Equus caballus Dolichyl-diphosphooligosaccharide--protein glycosyltransferase 48 kDa subunit (DDOST)

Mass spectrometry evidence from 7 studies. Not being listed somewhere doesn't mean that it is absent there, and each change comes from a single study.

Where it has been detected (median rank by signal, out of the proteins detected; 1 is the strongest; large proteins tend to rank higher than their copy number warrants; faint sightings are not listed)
superficial digital flexor tendon; #370 of 4600 (1 study)
common digital extensor tendon; #340 of 3800 (1 study)
deep digital flexor tendon; #350 of 3900 (1 study)
articular cartilage; #590 of 3000 (1 study)
myofibroblasts; #680 of 3200 (1 study)
endometrium; #640 of 2000 (1 study)
right ventricle; #1100 of 4600 (1 study)
right atrium; #1200 of 4800 (1 study)
left atrium; #1100 of 3500 (2 studies, 1000 to 1200)
left ventricle; #1300 of 4500 (1 study)
dental pulp; #590 of 880 (1 study)